Fmo1 Flavin-containing monooxygenase 1, Rattus norvegicus

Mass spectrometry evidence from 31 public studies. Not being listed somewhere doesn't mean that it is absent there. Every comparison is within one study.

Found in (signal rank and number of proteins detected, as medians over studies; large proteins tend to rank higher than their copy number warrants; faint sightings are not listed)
• kidney tubules — rank 340 of 5900 (1 study)
• glomerulus — rank 580 of 6200 (1 study)
• kidney — rank 520 of 4000 (6 studies, 300 to 830)
• thymus — rank 520 of 3800 (1 study)
• lung — rank 610 of 5100 (3 studies, 490 to 810)
• primary hepatocytes — rank 440 of 2200 (1 study)
• liver — rank 570 of 3000 (14 studies, middle half 330 to 970)
• heart left ventricle — rank 1500 of 3400 (1 study)
• left ventricle — rank 2000 of 5400 (1 study)
• right ventricle — rank 2000 of 5300 (1 study)
• left atrium — rank 2100 of 5600 (1 study)
• right atrium — rank 2300 of 5700 (1 study)
• heart — rank 2100 of 4400 (6 studies, 1200 to 2500)
• neurointermediate lobe of pituitary — rank 3300 of 7400 (2 studies, 3200 to 3400)
• bone marrow mesenchymal stromal cells — rank 3400 of 7300 (1 study)

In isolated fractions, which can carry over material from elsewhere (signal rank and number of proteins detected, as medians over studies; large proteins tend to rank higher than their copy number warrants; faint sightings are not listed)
• liver, microsomes — rank 100 of 5400 (1 study)
• kidney, mitochondria — rank 180 of 810 (1 study)

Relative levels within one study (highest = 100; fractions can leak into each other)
• liver 100, kidney 66, lung 63, heart 12, down to testis 1
• kidney 100, lung 81

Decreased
• pregnancy (day 18 of gestation) vs non-pregnant — liver of adult female Wistar rats — 2.1× (n=7)
• ZSF1 obese HFpEF vs WKY control — liver of rats — 1.7× (n=5)

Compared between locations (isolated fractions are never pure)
• brain vs liver — Rattus norvegicus — quantified only in liver (n=3)
• tubules vs glomeruli, after ex vivo perifusion — Rattus norvegicus — 2.3× higher (n=3)
• liver vs brain — Rattus norvegicus — 46× higher (n=8, technical repeats)